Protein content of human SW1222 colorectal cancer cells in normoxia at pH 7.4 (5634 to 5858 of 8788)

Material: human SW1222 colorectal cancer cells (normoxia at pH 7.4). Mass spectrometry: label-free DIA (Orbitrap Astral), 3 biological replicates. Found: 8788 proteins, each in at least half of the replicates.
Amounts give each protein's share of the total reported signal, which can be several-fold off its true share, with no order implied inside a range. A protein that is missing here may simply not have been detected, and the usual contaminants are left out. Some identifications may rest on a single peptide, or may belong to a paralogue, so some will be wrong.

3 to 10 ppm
ABCB6; ACD; ACOX2; ACTR5; AGPAT3; AKAP11; ALKBH8; ANAPC16; AP3M2; APPBP2; ARAP3; ARHGAP21; ARL8A; ARSD; ATG2B; AXIN1; B3GALT6; BICRA; BIN3; BNIP1; BRF1; BRMS1L; BSDC1; BUB1; C18orf21; CALB2; CASC3.
CASTOR2; CCDC102A; CCNY; CD58; CELSR1; CEP250; CHKA; CLOCK; CMIP; CNNM3; COMMD4; COMMD8; CRACR2A; CUSTOS; CYP2J2; CYTH2; DAB2IP; DDHD2; DDR1; DIAPH3; DIP2A; DMBT1; DSN1; DUS4L; E2F4; EDRF1; EML3.
ERCC3; F8A1; FAM120B; FAM120C; FAM210A; FAM98C; FBXL14; FBXL15; FERRY3; FIRRM; FN1; FOSL1; FOXP4; FRA10AC1; GAMT; GEMIN7; GK; GK5; GLRX2; HDAC7; HELZ; HGH1; HMOX1; HOXB9; HYPK; ILDR1; INTS10.
KANK2; KCT2; KDM4B; KDM6A; KDM8; KIN; KMT5A; KNL1; LIMK2; LMBRD1; LMCD1; LMTK2; LPCAT4; MACC1; MAD2L1BP; MAFG; MAN2B1; MAP2K6; MAP3K1; MAPK12; MARVELD3; MED19; MED6; MELTF; METTL15; MGA; MINDY1.
MKRN1; MLLT6; MND1; MORC2; MRPL52; MRPS18C; MSL3; MTRF1L; MYO10; NAV1; NBR1; NCDN; NCOA4; NDUFAF7; NEBL; NECTIN4; NEPRO; NFIX; NKTR; NOTCH2; NRDE2; NUDT2; NUMBL; PAIP2; PARVA; PARVB; PCMTD1.
PDZD8; PEF1; PGS1; PHYH; PIEZO1; PLCB4; PLXNA1; POLR2K; PRKACB; PRR11; PRRX1; PTK7; PUDP; PXMP4; RAB24; RAB43; RAD17; RALGPS2; RBP2; RGPD5; RHBDD1; RNF123; RNF169; RP9; RRAS2; RRM2B; SAC3D1.
SCAP; SCRN2; SDHAF3; SENP6; SETDB1; SHOC2; SIK2; SIRT3; SLC25A32; SLC29A3; SLC30A7; SLC5A1; SMPD3; SNX17; SNX33; SNX7; SP6; SPINDOC; SPRTN; SREBF1; ST3GAL4; STK3; TAB2; TACSTD2; TAF1; TANGO6; TBC1D13.
TCTN3; TDRKH; TEDC2; TMEM106B; TMEM256; TMEM259; TMEM35B; TMPRSS4; TOMM22; TRAPPC12; TRAPPC5; TRIM14; TRMT11; TROAP; TSPAN15; TTC9C; TUT4; TWNK; UBR1; UQCC3; VANGL1; VIPAS39; VWA2; WDR45B; WDR59; ZC3HC1; ZFP30.
ZFP36L1; ZFYVE21; ZMIZ1; ZNF121; ZNF146; ZNF462; ZNF652; ZNF740; ZNF785.